**B7Z992 – Gelsolin in Homo sapiens**

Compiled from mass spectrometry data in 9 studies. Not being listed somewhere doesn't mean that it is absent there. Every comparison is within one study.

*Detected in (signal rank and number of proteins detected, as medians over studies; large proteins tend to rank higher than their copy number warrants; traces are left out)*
macrophages [#38 of 3900 (1 study)]
gingival fibroblasts (Homo sapiens with Human alphaherpesvirus 1) [#74 of 5200 (1 study)]
vagina (microbial community with Homo sapiens) [#54 of 520 (1 study)]
colon organoids [#130 of 2800 (2 studies, 75 to 190)]
coronary artery smooth muscle cells [#2600 of 3800 (1 study)]

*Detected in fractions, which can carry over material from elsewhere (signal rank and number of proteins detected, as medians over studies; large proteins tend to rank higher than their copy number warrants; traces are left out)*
MCF10A cells, extracellular vesicles [#140 of 2100 (1 study)]

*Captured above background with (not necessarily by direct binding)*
TLR7 probe vs IgG control [streptavidin pull-downs of cell-surface proximity-labelled human MEL562 melanoma cells]: 21× (n=3)

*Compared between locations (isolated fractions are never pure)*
blood vessels vs alveoli [laser-microdissected formalin-fixed paraffin-embedded lung sections from people with idiopathic pulmonary fibrosis]: 2.4× higher (n=3)